## Extracellular proteome of Pseudomonas aeruginosa PA14 treated with the acyl-homoserine lactone analog C01 versus vehicle

Pseudomonas aeruginosa uses the LasR receptor and its signal, N-3-oxo-dodecanoyl-L-homoserine lactone, to switch on many secreted virulence factors once the population is dense. C01 is a synthetic analog of this signal with tert-butoxycarbonyl (Boc) groups on the amide and 3-oxo positions, designed to block LasR. PA14 cultures in minimal medium were grown for 18 h with 50 µM C01 or with the acetonitrile solvent alone, and the proteins in the cell-free supernatant were compared.

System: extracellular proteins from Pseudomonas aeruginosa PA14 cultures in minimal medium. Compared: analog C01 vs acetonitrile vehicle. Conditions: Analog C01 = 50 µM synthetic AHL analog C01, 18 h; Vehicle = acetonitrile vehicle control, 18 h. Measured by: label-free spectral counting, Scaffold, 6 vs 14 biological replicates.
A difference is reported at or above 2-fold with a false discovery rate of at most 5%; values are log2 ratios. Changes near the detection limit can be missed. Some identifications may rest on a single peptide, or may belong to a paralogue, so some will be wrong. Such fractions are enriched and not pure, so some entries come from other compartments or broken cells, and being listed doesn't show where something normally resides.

Of 1048 proteins compared, 1 was higher and 2 lower in “Analog C01” than in “Vehicle”.

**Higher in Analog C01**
PA4063 (DUF2796 domain-containing protein): +1.1, q=0.05.

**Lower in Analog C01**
flgL (Flagellar hook-associated protein type 3 FlgL): -3.1, q=0.02; ileS (Isoleucine--tRNA ligase): -2.1, q=0.02.

Three proteins pass the test against the solvent control: the flagellar hook-associated protein FlgL and isoleucine-tRNA ligase are lower with C01, and PA4063 is higher. Isoleucine-tRNA ligase is a cytoplasmic enzyme, so its change more likely reflects differences in cell lysis than secretion.